Endothelin-converting enzyme 1 (ECE1) in Bos taurus

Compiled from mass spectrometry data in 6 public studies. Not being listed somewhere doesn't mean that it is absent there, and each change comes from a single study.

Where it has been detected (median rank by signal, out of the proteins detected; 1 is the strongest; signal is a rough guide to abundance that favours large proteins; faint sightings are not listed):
- testis — #440 of 4400 (1 study)
- corpus luteum — #360 of 1700 (1 study)
- cumulus cells — #980 of 2100 (1 study)
- granulosa cells — #1900 of 4100 (1 study)
- myoblasts — #2200 of 4800 (1 study)
- anterior pituitary — #2200 of 3800 (1 study)

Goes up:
- high plane of nutrition vs moderate plane of nutrition [anterior pituitary gland of 21-week-old Angus heifer calves]: 1.5x (n=12)
- pregnancy month >7 vs month 1-2 [corpus luteum of German Fleckvieh dairy cows]: 1.6x (n=8)
- conventional differentiation medium vs undifferentiated myoblasts in myoblast medium [primary bovine myoblast lines derived from skeletal muscle and expanded in culture]: 2.3x (n=2)